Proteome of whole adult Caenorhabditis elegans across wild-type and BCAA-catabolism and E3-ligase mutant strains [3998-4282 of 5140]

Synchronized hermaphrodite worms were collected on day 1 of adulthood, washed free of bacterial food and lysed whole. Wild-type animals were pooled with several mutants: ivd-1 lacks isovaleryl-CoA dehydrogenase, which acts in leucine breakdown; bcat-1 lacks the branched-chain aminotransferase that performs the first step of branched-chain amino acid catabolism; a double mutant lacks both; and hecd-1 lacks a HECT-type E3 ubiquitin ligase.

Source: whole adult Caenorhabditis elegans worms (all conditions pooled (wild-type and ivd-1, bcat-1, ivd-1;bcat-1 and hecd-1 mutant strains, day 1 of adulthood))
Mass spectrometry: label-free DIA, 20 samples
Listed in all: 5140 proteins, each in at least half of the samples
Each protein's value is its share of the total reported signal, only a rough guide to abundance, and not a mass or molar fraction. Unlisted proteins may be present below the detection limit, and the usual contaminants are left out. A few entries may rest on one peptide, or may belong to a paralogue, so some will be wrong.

rank	gene	description	abundance (ppm)
3998	moc-6	Molybdopterin synthase sulfur carrier subunit	11
3999	gfi-2	GEI-4 (Four) Interacting protein	11
4000	CELE_T23G11.4	Hepatocellular carcinoma-associated antigen 59	11
4001	crn-3	Exosome complex component 10 homolog	11
4002	nasp-1	Protein NASP homolog 1	11
4003	CELE_F08F8.9	Uncharacterized protein	11
4004	mdf-1	MAD (Yeast Mitosis arrest DeFicient) related	11
4005	hum-1	Heavy chain, Unconventional Myosin	11
4006	CELE_R11H6.5	DZF domain-containing protein	11
4007	R107.2	ATP-dependent (S)-NAD(P)H-hydrate dehydratase	11
4008	CELE_Y52E8A.3	protein-disulfide reductase	11
4009	trpp-6	TRansport Protein Particle	11
4010	CELE_H06I04.6	CX domain-containing protein	11
4011	mlt-7	Peroxidase mlt-7	11
4012	CELE_T05C3.6	PLD phosphodiesterase domain-containing protein	11
4013	mtx-1	Metaxin-1 homolog	11
4014	sir-2.2	NAD-dependent protein deacylase sir-2.2	11
4015	rbg-1	Rab3 GTPase-activating protein catalytic subunit	11
4016	CELE_T14B4.1	tRNA/rRNA methyltransferase SpoU type domain-containing protein	11
4017	dcr-1	Endoribonuclease dcr-1	11
4018	PRL-1	Putative prenylated protein tyrosine phosphatase	11
4019	sptf-3	Specificity protein transcription factor 3	11
4020	mdt-30	Glutamine/asparagine-rich protein mdt-30	11
4021	srp-2	Serpin domain-containing protein	11
4022	exos-3	EXOSome (Multiexonuclease complex) component	11
4023	hum-4	Heavy chain, Unconventional Myosin	11
4024	lgg-2	Protein lgg-2	11
4025	CELE_T15B12.1	Calponin-homology (CH) domain-containing protein	11
4026	CELE_F36A4.4	TransThyretin-Related family domain	11
4027	mel-28	Protein mel-28	11
4028	hil-3	Histone H1.3	11
4029	sup-17	Disintegrin and metalloproteinase domain-containing protein 10 homolog	11
4030	CELE_T10G3.3	Abnormal cell migration protein 18-like fibronectin type I domain-containing protein	11
4031	CELE_M05D6.2	T-complex protein 11-like protein 1	11
4032	sec-8	Exocyst complex component 4	11
4033	CELE_T09B4.4	EF-hand domain-containing protein	11
4034	CELE_W10G11.19	DUF4105 domain-containing protein	11
4035	cyn-4	Peptidyl-prolyl cis-trans isomerase 4	11
4036	gex-2	Cytoplasmic FMR1-interacting protein homolog	11
4037	mrp-3	Uncharacterized protein	11
4038	rme-8	Endocytosis protein RME-8	11
4039	CELE_T05H4.10	Nucleolar pre-ribosomal-associated protein 1 C-terminal domain-containing protein	11
4040	daf-18	Phosphatidylinositol 3,4,5-trisphosphate 3-phosphatase and dual-specificity protein phosphatase daf-18	11
4041	C06H5.6	Major facilitator superfamily (MFS) profile domain-containing protein	11
4042	crn-4	3'-5' exonuclease crn-4	11
4043	CELE_ZK856.16	Ovule protein	11
4044	CELE_Y54G2A.75	Thioredoxin-like protein	11
4045	gtf-2H2C	General transcription factor IIH subunit 2	11
4046	prx-3	PeRoXisome assembly factor	11
4047	F21D5.5	Uncharacterized protein F21D5.5	11
4048	popl-1	Ribonucleases P/MRP protein subunit popl-1	11
4049	C04G6.4	Protein TIC	11
4050	CELE_Y67H2A.7	Peptidase M3A/M3B catalytic domain-containing protein	11
4051	CELE_Y17G9B.5	Evolutionarily conserved signaling intermediate in Toll pathway, mitochondrial	11
4052	ipla-7	Intracelllar PhosphoLipase A family	11
4053	CELE_Y57G11C.33	Ras modification protein ERF4	11
4054	ttr-26	TransThyretin-Related family domain	11
4055	pmk-3	Mitogen-activated protein kinase pmk-3	11
4056	clp-4	Calpain clp-4	11
4057	ulp-1	Sentrin-specific protease	11
4058	ceeh-1	Epoxide hydrolase 1	11
4059	oat-1	Multispecific organic anion transporter	11
4060	valv-1	Cysteine-rich protein 1	11
4061	B0238.1	Carboxylic ester hydrolase	10
4062	atg-7	AuTophaGy (Yeast Atg homolog)	10
4063	CELE_T07F10.1	Aminopeptidase	10
4064	lin-28	Protein lin-28	10
4065	pqn-31	Prion-like-(Q/N-rich)-domain-bearing protein	10
4066	CELE_T20B5.2	Uncharacterized protein	10
4067	rha-1	ATP-dependent RNA helicase A	10
4068	mex-6	Zinc finger protein mex-6	10
4069	strd-1	STE20-related kinase adapter protein strd-1	10
4070	hxk-1	Phosphotransferase	10
4071	tat-5	Probable phospholipid-transporting ATPase tat-5	10
4072	CELE_VC5.2	Laminin EGF-like domain-containing protein	10
4073	CELE_Y71H2B.2	Phosphorylated adapter RNA export protein	10
4074	sod-3	Superoxide dismutase [Mn] 2, mitochondrial	10
4075	CELE_F26A3.1	Lipid droplet-associated hydrolase	10
4076	CELE_T10B11.6	Transmembrane protein 53	10
4077	CELE_F48A11.4	F-box associated domain-containing protein	10
4078	CELE_E04F6.4	PLD phosphodiesterase domain-containing protein	10
4079	B0361.3	Uncharacterized protein B0361.3	10
4080	pdp-1	Pyruvate Dehydrogenase Phosphatase homolog	10
4081	ugt-13	UDP-GlucuronosylTransferase	10
4082	CELE_F43C9.2	EF-hand domain-containing protein	10
4083	usp-50	Ubiquitin Specific Protease	10
4084	CELE_K03B4.1	Seryl-tRNA synthetase	10
4085	T01G9.2	PHAF1 protein T01G9.2	10
4086	mep-1	MOG interacting and ectopic P-granules protein 1	10
4087	CELE_F16H6.10	FTH domain-containing protein	10
4088	tat-2	Phospholipid-transporting ATPase	10
4089	emc-6	EMC Endoplasmic Membrane protein Complex (Yeast EMC) homolog	10
4090	nhr-49	Nuclear hormone receptor family member nhr-49	10
4091	CELE_F25B4.7	ADP/ATP translocase	10
4092	mrps-24	Small ribosomal subunit protein uS3m	10
4093	CELE_Y53G8B.1	maleylacetoacetate isomerase	10
4094	CELE_Y57G11C.9	RRM domain-containing protein	10
4095	acl-6	Probable glycerol-3-phosphate acyltransferase, mitochondrial	10
4096	sec-6	Exocyst complex component 3	10
4097	C09G9.1	GtrA-like protein domain-containing protein	10
4098	CELE_F56C11.3	Sulfhydryl oxidase	10
4099	lmtr-3	Late endosomal/lysosomal adaptor, Mapk (MAPK) and mToR (MTOR) activator homolog	10
4100	C04F12.1	Piwi domain-containing protein	10
4101	C44B7.11	Putative endoplasmic reticulum metallopeptidase 1-B	10
4102	CELE_ZK632.14	DNA/RNA-binding protein Alba-like domain-containing protein	10
4103	CELE_T26A8.4	C3H1-type domain-containing protein	10
4104	nfx-1	Transcriptional repressor NF-X1 homolog	10
4105	CELE_F28C10.3	Protein kinase domain-containing protein	10
4106	CELE_Y71F9B.1	Transmembrane protein	10
4107	vha-7	V-type proton ATPase 116 kDa subunit a 4	10
4108	prp-17	Yeast PRP (Splicing factor) related	10
4109	mutd-1	Biogenesis of lysosome-related organelles complex 1 subunit 5	10
4110	egl-27	Uncharacterized protein	10
4111	CELE_K07C11.3	NTR domain-containing protein	10
4112	ZK643.5	Uncharacterized protein ZK643.5	10
4113	rab-33	Ras-related protein Rab-33	10
4114	Y39B6A.34	COA8 family protein Y39B6A.34, mitochondrial	10
4115	klp-12	Kinesin-like protein klp-12	10
4116	CELE_F54D11.4	Uncharacterized protein	10
4117	CELE_T10E9.3	DOMON domain-containing protein	10
4118	lipl-7	Lipase	10
4119	cpsf-2	Probable cleavage and polyadenylation specificity factor subunit 2	10
4120	CELE_T27E7.1	Secreted protein	10
4121	CELE_H04M03.3	DeHydrogenases, Short chain	10
4122	hcp-2	HoloCentric chromosome binding Protein	10
4123	ugt-9	UDP-GlucuronosylTransferase	10
4124	famk-1	Extracellular serine/threonine protein kinase CeFam20	10
4125	lin-5	Spindle apparatus protein lin-5	10
4126	tag-209	Putative protein tag-209	9.9
4127	unc-61	Septin	9.9
4128	Y67D2.5	N-acetyltransferase 9-like protein	9.9
4129	kcmf-1	E3 ubiquitin-protein ligase kcmf-1	9.9
4130	morc-1	ATPase morc-1	9.9
4131	cdk-5	Cyclin-dependent-like kinase 5	9.9
4132	F37A4.1	Uncharacterized protein F37A4.1	9.9
4133	lonp-2	Lon protease homolog 2, peroxisomal	9.9
4134	CELE_Y12A6A.1	TPM domain-containing protein	9.9
4135	sut-1	SUppressor of Tau pathology	9.9
4136	CELE_T20F5.7	RING-type domain-containing protein	9.9
4137	CELE_T24B8.4	WH2 domain-containing protein	9.9
4138	msrp-2	MS Related Protein	9.8
4139	B0334.4	PRELI/MSF1 domain-containing protein	9.8
4140	ham-3	SWI/SNF chromatin-remodeling accessory subunit 1	9.8
4141	cec-4	Chromo domain-containing protein cec-4	9.8
4142	sec-10	Exocyst complex component 5	9.8
4143	vrk-1	Serine/threonine-protein kinase VRK1	9.8
4144	C06H2.2	Phosphatidylcholine transfer protein	9.8
4145	CELE_F13D12.9	Cyclopropane-fatty-acyl-phospholipid synthase	9.8
4146	CELE_F44D12.2	DUF7622 domain-containing protein	9.8
4147	C14B1.8	FGFR1 oncogene partner 2 homolog	9.8
4148	CELE_Y41E3.1	Sulfatase domain-containing protein	9.8
4149	lim-8	LIM domain family	9.7
4150	txbp-3	Tax1-binding protein 3 homolog	9.7
4151	tbb-6	Tubulin beta chain	9.7
4152	F25B5.5	CDK5RAP1-like protein	9.7
4153	ppat-1	Amidophosphoribosyltransferase	9.7
4154	clec-66	C-type LECtin	9.7
4155	lid-1	Abhydrolase domain-containing protein lid-1	9.7
4156	mdt-29	Mediator of RNA polymerase II transcription subunit 29	9.7
4157	ulp-2	Ubiquitin-like protease 2	9.7
4158	prpf-4	Vertebrate Pre-mRNA Processing Factor	9.7
4159	apm-3	AdaPtin, Mu/medium chain (Clathrin associated complex)	9.7
4160	CELE_F09E5.11	Transmembrane protein 199	9.7
4161	CELE_F15A4.6	ShKT domain-containing protein	9.7
4162	CELE_H06H21.11	Uncharacterized protein	9.7
4163	CELE_F17C11.11	Uncharacterized protein	9.7
4164	CELE_W02G9.3	THUMP domain-containing protein	9.7
4165	rsd-6	Tudor domain-containing protein	9.6
4166	cids-1	CID domain-containing protein 1	9.6
4167	tlk-1	Tousled-Like Kinase	9.6
4168	K02C4.3	Probable ubiquitin carboxyl-terminal hydrolase K02C4.3	9.6
4169	C17H12.4	Carboxylesterase type B domain-containing protein	9.6
4170	mei-1	Meiotic spindle formation protein mei-1	9.6
4171	cid-1	Caffeine Induced Death (S. pombe Cid) homolog	9.6
4172	CELE_T04F3.1	Aminotransferase class I/classII large domain-containing protein	9.6
4173	F18A11.3	UPF0729 protein F18A11.3	9.6
4174	nep-1	Neprilysin-1	9.6
4175	CELE_R01H10.7	Inositol polyphosphate-4-phosphatase	9.6
4176	dhs-4	DeHydrogenases, Short chain	9.6
4177	unc-16	JNK-interacting protein	9.6
4178	spe-15	Myosin motor domain-containing protein	9.6
4179	arrd-7	ARRestin Domain protein	9.6
4180	unc-73	CRAL-TRIO domain-containing protein	9.6
4181	ugt-45	UDP-GlucuronosylTransferase	9.6
4182	tut-1	Cytoplasmic tRNA 2-thiolation protein 1	9.6
4183	CELE_Y39A1A.22	Xenotropic and polytropic retrovirus receptor 1 homolog	9.6
4184	rer-1	Protein RER1 homolog	9.5
4185	CELE_R11H6.4	Shugoshin_C domain-containing protein	9.5
4186	cab-1	Protein cab-1	9.5
4187	CELE_R11G1.6	C2 domain-containing protein	9.5
4188	unc-26	Synaptojanin	9.5
4189	CELE_T28F3.8	EGF-like domain-containing protein	9.4
4190	hda-5	Histone deacetylase	9.4
4191	CELE_T01C3.2	Transcription and mRNA export factor ENY2	9.4
4192	pes-8	Patterned Expression Site	9.4
4193	F12F6.7	Probable DNA polymerase delta small subunit	9.4
4194	hsp-16.41	Heat shock protein Hsp-16.41	9.4
4195	tag-280	Transmembrane protein	9.4
4196	CELE_K09E4.3	Arginine-hydroxylase NDUFAF5, mitochondrial	9.4
4197	tads-1	Temporal Asymmetry between Division of Sister cells	9.4
4198	CELE_E01A2.5	Diphthine--ammonia ligase	9.4
4199	CELE_T21C9.6	Phosphoenolpyruvate synthase	9.4
4200	asfl-1	Probable histone chaperone asf-1-like protein	9.4
4201	odc-1	Ornithine decarboxylase	9.4
4202	tep-1	TEP (ThiolEster containing Protein)	9.4
4203	cex-1	Calexcitin-1	9.4
4204	sqst-2	SeQueSTosome related	9.4
4205	ipla-6	Intracelllar PhosphoLipase A family	9.4
4206	CELE_Y9C9A.16	Sulfide:quinone oxidoreductase, mitochondrial	9.4
4207	snrp-27	Small Nuclear RibonucleoProtein homolog	9.4
4208	CELE_F48D6.4	NADH-ubiquinone oxidoreductase subunit	9.4
4209	efhd-1	EF HanD calcium binding protein	9.3
4210	smg-3	Suppressor with Morphological effect on Genitalia	9.3
4211	golg-2	GOLGi associated coiled-coil protein homolog	9.3
4212	CELE_F55D12.2	CRAL-TRIO domain-containing protein	9.3
4213	mog-1	Probable pre-mRNA-splicing factor ATP-dependent RNA helicase mog-1	9.3
4214	CELE_Y58A7A.3	IBR domain-containing protein	9.3
4215	nemp-1	Nuclear envelope integral membrane protein	9.3
4216	cogc-4	Conserved oligomeric Golgi complex subunit 4	9.3
4217	hpo-8	Very-long-chain (3R)-3-hydroxyacyl-CoA dehydratase hpo-8	9.3
4218	CELE_F47B3.4	Uncharacterized protein	9.3
4219	pap-1	Poly-A Polymerase	9.3
4220	ugt-1	UDP-GlucuronosylTransferase	9.3
4221	abt-4	ABC Transporter family	9.2
4222	cyl-1	Cyclin L homolog cyl-1	9.2
4223	spas-1	Spastin homolog	9.2
4224	dnc-6	Dynactin subunit 6	9.2
4225	yif-1	YIP1-Interacting Factor homolog	9.2
4226	CELE_Y71H2AM.15	Actin interacting protein 3-like C-terminal domain-containing protein	9.2
4227	hpo-5	GPI transamidase component PIG-S	9.2
4228	endu-1	Endoribonuclease endu-1	9.2
4229	C28C12.12	DUF4806 domain-containing protein	9.2
4230	npp-2	Nuclear Pore complex Protein	9.2
4231	CELE_W09B6.4	Elongator complex protein 5	9.2
4232	CELE_F13C5.2	Bromo domain-containing protein	9.2
4233	gip-2	Gamma-tubulin interacting protein 2	9.1
4234	mog-5	Probable pre-mRNA-splicing factor ATP-dependent RNA helicase mog-5	9.1
4235	let-526	ARID domain-containing protein	9.1
4236	sym-1	SYM-1 protein	9.1
4237	sacy-1	Suppressor of ACY-4 sterility	9.1
4238	gstk-2	Glutathione s-transferase kappa 2	9.1
4239	B0507.2	BRO1 domain-containing protein BROX homolog	9.1
4240	CELE_F58E6.13	EGF-like domain-containing protein	9.1
4241	smgl-1	Neuroblastoma-amplified sequence	9.1
4242	CELE_Y54E2A.4	Activating signal cointegrator 1 complex subunit 3	9.1
4243	ung-1	Uracil-DNA glycosylase	9.1
4244	cpsf-3	Cleavage and Polyadenylation Specificity Factor	9.1
4245	F13E9.13	Uncharacterized protein F13E9.13, mitochondrial	9.1
4246	sdz-27	SKN-1 Dependent Zygotic transcript	9.1
4247	CELE_H29C22.1	NTF2-like domain-containing protein	9
4248	CELE_F47G3.4	TIL domain-containing protein	9
4249	mdt-17	Mediator of RNA polymerase II transcription subunit 17	9
4250	CELE_K11D2.5	Mitochondrial transcription termination factor family protein	9
4251	him-10	Kinetochore protein Nuf2 homolog	9
4252	CELE_Y49E10.21	RAD50-interacting protein 1	9
4253	algn-9	Alpha-1,2-mannosyltransferase algn-9	9
4254	egl-3	Neuroendocrine convertase 2	9
4255	CELE_F20G2.1	DeHydrogenases, Short chain	8.9
4256	C17H12.2	Mab-21 domain-containing protein	8.9
4257	CELE_F39H11.1	Craniofacial development protein 1	8.9
4258	CELE_R02F11.3	Cation efflux protein cytoplasmic domain-containing protein	8.9
4259	ttr-49	TransThyretin-Related family domain	8.9
4260	rod-1	Kinetochore-associated protein rod-1	8.9
4261	CELE_K03B4.2	HUN domain-containing protein	8.9
4262	CELE_D1086.12	DUF19 domain-containing protein	8.9
4263	unc-96	CRE-UNC-96 protein	8.9
4264	madd-3	Probable dual specificity protein kinase madd-3	8.9
4265	xpb-1	XPB (Xeroderma Pigmentosum complementation group B) related	8.9
4266	CELE_H40L08.1	UBX domain-containing protein	8.9
4267	CELE_Y71H2AM.9	Proton-coupled zinc antiporter SLC30A9, mitochondrial	8.9
4268	CELE_T13G4.4	Hcy-binding domain-containing protein	8.8
4269	zyg-8	Serine/threonine-protein kinase zyg-8	8.8
4270	hex-2	HEXosaminidase	8.8
4271	CELE_K06A9.1	VWFA domain-containing protein	8.8
4272	col-71	Cuticle collagen 71	8.8
4273	mtq-2	MethylTransferase modifying glutamine (Q)	8.8
4274	nsy-4	Neuronal SYmmetry	8.8
4275	CELE_D2005.4	TPR_REGION domain-containing protein	8.8
4276	CELE_D1069.3	Hyccin	8.8
4277	col-39	Cuticle collagen 39	8.8
4278	puf-8	PUF (Pumilio/FBF) domain-containing	8.8
4279	ptr-21	PaTched Related family	8.8
4280	gly-10	Putative polypeptide N-acetylgalactosaminyltransferase 10	8.8
4281	CELE_Y15E3A.4	Major facilitator superfamily (MFS) profile domain-containing protein	8.8
4282	CELE_R08F11.1	Non-lysosomal glucosylceramidase	8.8